Title: Homo sapiens F-actin-capping protein subunit alpha-2 (CAPZA2) [P47755] (entries 1 to 241 of 1207)

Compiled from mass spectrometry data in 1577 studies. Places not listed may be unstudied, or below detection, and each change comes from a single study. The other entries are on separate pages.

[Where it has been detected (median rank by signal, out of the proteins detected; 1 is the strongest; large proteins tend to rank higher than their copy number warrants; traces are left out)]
  cultured adipocytes [#51 of 6000 (1 study)]
  cholangiocytes [#160 of 7500 (1 study)]
  IMR-90 cells [#190 of 7500 (1 study)]
  lentoid bodies [#230 of 8700 (1 study)]
  macrophages [#160 of 3900 (1 study)]
  iPSC-derived midbrain progenitor cells [#210 of 6700 (1 study)]
  SW1463 cells [#260 of 8600 (1 study)]
  striatum [#80 of 840 (1 study)]
  subplate [#80 of 830 (1 study)]
  stem cell-derived islets [#190 of 4700 (1 study)]
  pheochromocytoma cells [#170 of 3600 (1 study)]
  LGG275 astrocytoma cells [#210 of 5300 (1 study)]
  dorsal subventricular zone [#81 of 770 (1 study)]
  spinal cord [#84 of 820 (1 study)]
  cerebellar white matter [#89 of 890 (1 study)]
  gingival fibroblasts (Homo sapiens with Human alphaherpesvirus 1) [#230 of 5200 (1 study)]
  teratoma [#180 of 3400 (1 study)]
  platelets [#180 of 3100 (7 studies, 84 to 650)]
  lateral ganglionic eminence [#92 of 770 (1 study)]
  head and neck squamous cell carcinoma tumor [#320 of 9200 (1 study)]
  HMy2.C1R cells [#300 of 7700 (1 study)]
  HK-2 cells [#240 of 4600 (2 studies, 170 to 310)]
  germinal vesicle oocytes [#270 of 6000 (1 study)]
  type 2 skeletal muscle fibers [#160 of 1900 (1 study)]
  microglia [#310 of 7200 (1 study)]
  medial ganglionic eminence [#100 of 760 (1 study)]
  lung microvascular endothelial cells [#260 of 4600 (1 study)]
  anterior lens capsule [#280 of 5500 (1 study)]
  iPSC-derived endothelial cells [#310 of 6700 (1 study)]
  medulloblastoma tumor [#350 of 8300 (1 study)]
  hESC-derived organoids [#340 of 7200 (1 study)]
  mobilized peripheral blood CD34+ cells [#360 of 8300 (1 study)]
  glioblastoma tumor [#220 of 3100 (1 study)]
  A375R cells [#310 of 5600 (1 study)]
  monocyte-derived mature dendritic cells (Homo sapiens with Human alphaherpesvirus 2) [#260 of 3900 (1 study)]
  low-grade serous ovarian cancer cells [#240 of 3400 (1 study)]
  2-cell embryo [#330 of 6100 (1 study)]
  iPSC-derived dopaminergic neurons [#410 of 8800 (1 study)]
  iPSC-derived myoblasts [#330 of 5700 (1 study)]
  cardiac endothelial cells [#410 of 8400 (1 study)]
  OE19 cells [#250 of 3200 (1 study)]
  thoracic aorta [#370 of 6800 (1 study)]
  dentate gyrus [#320 of 4900 (1 study)]
  telencephalic organoids [#350 of 5900 (1 study)]
  MKN cells [#220 of 2200 (1 study)]
  mature monocyte-derived dendritic cells (Homo sapiens with human herpesvirus 2) [#300 of 3800 (1 study)]
  type 1 skeletal muscle fibers [#210 of 1900 (1 study)]
  cardiac microtissue [#280 of 3300 (1 study)]
  leukemic stem/progenitor cells [#430 of 7800 (1 study)]
  BJ-5ta cells [#390 of 6400 (1 study)]
  CA1 region of hippocampus [#360 of 5300 (1 study)]
  iPSC-derived macrophages [#340 of 4500 (4 studies, 240 to 550)]
  aortic smooth muscle cells [#370 of 5300 (1 study)]
  articular chondrocytes [#320 of 4000 (2 studies, 290 to 360)]
  dental pulp stem cells [#340 of 4400 (1 study)]
  circulating osteoprogenitor cells [#280 of 2900 (1 study)]
  SK-BR-3 cells [#390 of 5600 (3 studies, 320 to 1200)]
  memory T cells [#390 of 5500 (1 study)]
  premotor cortex [#320 of 3700 (1 study)]
  temporal cortex [#370 of 4800 (2 studies, 200 to 540)]
  skeletal muscle [#250 of 2100 (17 studies, middle half 210 to 290)]
  monocyte-derived mature dendritic cells (Homo sapiens with Human alphaherpesvirus 1) [#340 of 3900 (1 study)]
  medulloblastoma [#480 of 7700 (2 studies, 330 to 620)]
  mammary xenograft tumor (Homo sapiens with Mus musculus) [#490 of 8100 (1 study)]
  liver endothelial cells [#500 of 8400 (1 study)]
  monocyte-derived mature dendritic cells [#340 of 3900 (1 study)]
  monocyte-derived macrophages [#340 of 3900 (10 studies, middle half 270 to 480)]
  kidney tubulointerstitium [#460 of 6800 (1 study)]
  KG-1 cells [#430 of 6000 (1 study)]
  olfactory bulb [#310 of 3000 (2 studies)]
  organotypic epidermis [#460 of 6700 (1 study)]
  skeletal muscle fibers [#260 of 2200 (7 studies, 97 to 360)]
  QH cells [#340 of 3500 (1 study)]
  brain endothelial cells [#530 of 8500 (1 study)]
  tonsil [#340 of 3600 (2 studies, 300 to 380)]
  mature monocyte-derived dendritic cells (Homo sapiens with human herpesvirus 1) [#350 of 3800 (1 study)]
  high-grade glioma [#340 of 3500 (2 studies, 280 to 390)]
  iPSC-derived midbrain dopaminergic neurons [#470 of 6800 (2 studies, 440 to 510)]
  CHP-212 cells [#250 of 1900 (1 study)]
  lung endothelial cells [#530 of 8500 (1 study)]
  medulla oblongata [#310 of 2900 (1 study)]
  cerebral cortex [#390 of 4600 (6 studies, 100 to 460)]
  blood outgrowth endothelial cells [#530 of 8300 (1 study)]
  kidney endothelial cells [#540 of 8500 (1 study)]
  perirhinal cortex [#410 of 4900 (1 study)]
  RS4;11 cells [#450 of 5800 (1 study)]
  small intestine epithelium [#180 of 890 (1 study)]
  intestinal organoid monolayers (Homo sapiens with microbial community) [#480 of 6300 (1 study)]
  SK-MEL-239 cells [#420 of 4700 (1 study)]
  trophectoderm stem cells [#340 of 3000 (1 study)]
  HD-MB03 cells [#400 of 4300 (2 studies, 350 to 460)]
  Huh-7 Lunet cells [#320 of 2700 (1 study)]
  cultured breast cell line [#520 of 6900 (1 study)]
  myocardium [#330 of 2800 (1 study)]
  HFFF-TERT fibroblasts (Homo sapiens with human cytomegalovirus) [#470 of 5800 (1 study)]
  paraganglioma [#360 of 3500 (1 study)]
  mammary epithelial and breast cancer cell lines [#410 of 4300 (1 study)]
  mature monocyte-derived dendritic cells [#380 of 3800 (1 study)]
  brain microvascular endothelial cells [#440 of 4900 (5 studies, 340 to 730)]
  endothelial colony forming cells [#570 of 8300 (1 study)]
  epidermal keratinocytes [#340 of 2900 (3 studies, 280 to 1200)]
  iPSC-derived microglia [#440 of 4800 (4 studies, 80 to 800)]
  HUVEC [#490 of 6000 (7 studies, 340 to 870)]
  Purkinje cells [#370 of 3400 (1 study)]
  vertebra [#480 of 5700 (1 study)]
  stem cell-derived cerebral organoids [#480 of 5600 (1 study)]
  infrarenal aorta [#310 of 2300 (1 study)]
  LS1034 cells [#570 of 7900 (1 study)]
  RPTEC/TERT1 cells [#370 of 3300 (2 studies, 350 to 390)]
  QBI-293 cells [#540 of 7000 (1 study)]
  SKM-1 cells [#500 of 6000 (1 study)]
  anus [#330 of 2600 (1 study)]
  naive T cells [#480 of 5400 (1 study)]
  soleus muscle [#450 of 4700 (2 studies, 250 to 640)]
  VL-17A cells [#510 of 6100 (1 study)]
  cortical plate [#330 of 2600 (1 study)]
  WM239A cells [#560 of 7200 (1 study)]
  KG-1a cells [#510 of 6000 (1 study)]
  cardiac fibroblasts [#370 of 3200 (2 studies, 340 to 400)]
  HFF-1 cells (Homo sapiens with Monkeypox virus) [#360 of 3000 (1 study)]
  SCaBER cells [#490 of 5400 (1 study)]
  endothelial cells [#340 of 2700 (2 studies, 100 to 590)]
  HFF-1 cells (Homo sapiens with Human betaherpesvirus 5) [#480 of 5100 (1 study)]
  LM3 cells [#490 of 5300 (1 study)]
  ileum [#400 of 3500 (1 study)]
  ME-1 cells [#510 of 5800 (1 study)]
  double-positive cells [#510 of 5800 (1 study)]
  meibomian gland carcinoma cells [#420 of 3800 (1 study)]
  hippocampus [#440 of 4100 (4 studies, 210 to 620)]
  NCI-H660 cells [#670 of 9500 (1 study)]
  brown adipocytes [#380 of 3100 (1 study)]
  placenta barrier model [#580 of 7000 (1 study)]
  U251 cells [#510 of 5400 (3 studies, 320 to 620)]
  transplanted colon organoids [#470 of 4700 (1 study)]
  entorhinal cortex [#480 of 4800 (1 study)]
  appendix [#310 of 2000 (1 study)]
  iris [#370 of 2800 (1 study)]
  intermediate monocytes [#450 of 4100 (1 study)]
  H1975 cells [#380 of 3000 (1 study)]
  CD34+ hematopoietic stem/progenitor cells [#580 of 7000 (1 study)]
  HEL92.1.7 cells [#540 of 5800 (1 study)]
  monocyte-derived dendritic cells [#320 of 2100 (1 study)]
  adipose tissue mast cells [#380 of 3000 (1 study)]
  MM.1S cells [#530 of 5600 (8 studies, middle half 400 to 940)]
  seminal vesicle [#300 of 1800 (1 study)]
  dental pulp [#210 of 870 (1 study)]
  adrenal gland [#570 of 6300 (3 studies, 450 to 870)]
  NUGC cells [#340 of 2200 (1 study)]
  prostate cancer organoids [#610 of 7100 (1 study)]
  colon organoids [#420 of 3300 (3 studies, 200 to 730)]
  adipocytes [#450 of 3700 (2 studies, 180 to 710)]
  Flp-In 293 cells [#640 of 7700 (1 study)]
  amygdala [#300 of 1700 (1 study)]
  A549 cells (Homo sapiens with Influenza B virus) [#540 of 5300 (1 study)]
  skin mast cells [#400 of 2900 (1 study)]
  SGBS preadipocytes [#380 of 2600 (1 study)]
  amnion [#340 of 2100 (1 study)]
  colon goblet cells [#610 of 6800 (1 study)]
  RMG-1 cells [#370 of 2500 (1 study)]
  trigeminal ganglion [#360 of 2300 (1 study)]
  SNU-475 cells [#240 of 1000 (1 study)]
  melanoma [#640 of 7300 (3 studies, 370 to 1900)]
  HUVEC-CS cells [#570 of 5900 (1 study)]
  trophoblast stem cells [#490 of 4400 (1 study)]
  LOUCY cells [#450 of 3600 (1 study)]
  cardiac organoids [#540 of 5200 (2 studies, 500 to 580)]
  A549-ACE2 cells (Homo sapiens with Severe acute respiratory syndrome-related coronavirus) [#560 of 5700 (1 study)]
  hTERT-BJ-5ta fibroblasts [#360 of 2300 (1 study)]
  liver sinusoidal endothelial cells [#620 of 6800 (1 study)]
  glomeruli [#260 of 1200 (4 studies, 93 to 350)]
  skull [#490 of 4200 (2 studies, 460 to 520)]
  iPSC-derived cardiac cells [#630 of 6800 (1 study)]
  brainstem [#480 of 4000 (1 study)]
  skin fibroblasts [#490 of 4100 (9 studies, middle half 460 to 700)]
  NCI-H1650 cells [#440 of 3300 (1 study)]
  neural progenitor cells [#580 of 5700 (5 studies, 410 to 1600)]
  colon [#510 of 4300 (9 studies, middle half 440 to 700)]
  femoral artery [#470 of 3600 (1 study)]
  gastric cancer cell lines [#670 of 7500 (1 study)]
  lung adenocarcinoma cells [#580 of 5600 (3 studies, 240 to 1900)]
  iPSC-derived cardiomyocytes [#530 of 4600 (8 studies, middle half 420 to 640)]
  interventricular septum [#570 of 5400 (1 study)]
  MDA-MB-415 cells [#500 of 4000 (1 study)]
  MD55A3 cells [#690 of 7700 (1 study)]
  EBC-1 cells [#560 of 5000 (2 studies, 340 to 780)]
  astrocytes [#500 of 4000 (3 studies, 280 to 1400)]
  HFF-1 cells [#540 of 4700 (4 studies, 340 to 600)]
  middle temporal gyrus [#450 of 3200 (1 study)]
  UT-7 cells [#610 of 5900 (1 study)]
  hepatic stellate cells [#640 of 6400 (1 study)]
  451Lu cells [#510 of 4000 (1 study)]
  leukocytes [#240 of 880 (1 study)]
  dermal fibroblasts [#590 of 5300 (10 studies, middle half 470 to 850)]
  brain [#550 of 4700 (5 studies, 200 to 1500)]
  neurons [#610 of 5800 (1 study)]
  GAMG cells [#680 of 7000 (2 studies, 300 to 1100)]
  occipital artery [#530 of 4200 (1 study)]
  occipital cortex [#500 of 3800 (1 study)]
  bone marrow [#500 of 3800 (2 studies, 190 to 820)]
  NB4 cells [#570 of 4900 (2 studies, 420 to 730)]
  HBEC3-KT cells [#560 of 4600 (1 study)]
  OECM-1 cells [#670 of 6700 (1 study)]
  CHLA-266 cells [#430 of 2700 (1 study)]
  BT12 cells [#400 of 2400 (1 study)]
  iPSC-derived astrocytes (Homo sapiens with JC polyomavirus) [#720 of 7600 (1 study)]
  OCI-AML5 cells [#630 of 5900 (1 study)]
  PL-21 cells [#630 of 5700 (1 study)]
  skeletal muscle myotubes [#480 of 3400 (2 studies, 290 to 680)]
  TIG-3 cells [#680 of 6700 (1 study)]
  KGN cells [#530 of 4100 (3 studies, 440 to 700)]
  pancreatic islets [#570 of 4700 (3 studies, 450 to 2300)]
  Tig120 fibroblasts [#490 of 3500 (1 study)]
  SW1710 cells [#420 of 2500 (1 study)]
  sensorimotor cortex [#480 of 3200 (1 study)]
  PSN1 cells [#790 of 8900 (1 study)]
  epiretinal membrane [#280 of 1200 (1 study)]
  blood neutrophils [#520 of 3800 (9 studies, middle half 250 to 950)]
  temporal artery [#550 of 4200 (1 study)]
  SW620 cells [#600 of 5000 (6 studies, 340 to 2300)]
  endometrium [#530 of 4000 (1 study)]
  blood platelets [#430 of 2600 (4 studies, 120 to 1300)]
  MKN45 cells [#420 of 2400 (1 study)]
  left ventricle [#580 of 4700 (4 studies, 420 to 710)]
  Panc-1 cells [#640 of 5600 (8 studies, middle half 550 to 790)]
  aortic endothelial cells [#670 of 6100 (2 studies, 520 to 810)]
  kidney organoids [#530 of 3800 (2 studies, 380 to 670)]
  cortical organoids [#590 of 4800 (5 studies, 450 to 1100)]
  right atrial appendage [#540 of 3900 (1 study)]
  HMC3 cells [#770 of 8200 (1 study)]
  neutrophils [#470 of 3100 (4 studies, 430 to 1700)]
  BLM cells [#750 of 7700 (1 study)]
  adrenal medulla [#420 of 2400 (1 study)]
  breast [#410 of 2300 (6 studies, 300 to 1400)]
  cerebellar cortex [#290 of 1100 (2 studies, 84 to 500)]
  ventricular zone [#440 of 2600 (1 study)]
  glomerulus [#350 of 1600 (6 studies, 190 to 390)]
  Mono-Mac-6 cells [#670 of 6000 (1 study)]
  HFE cells [#350 of 1700 (1 study)]
  olfactory mucosa [#500 of 3300 (1 study)]
  brain organoids (Homo sapiens with Oropouche virus) [#630 of 5200 (1 study)]
  kidney tubular epithelial cells [#830 of 9200 (1 study)]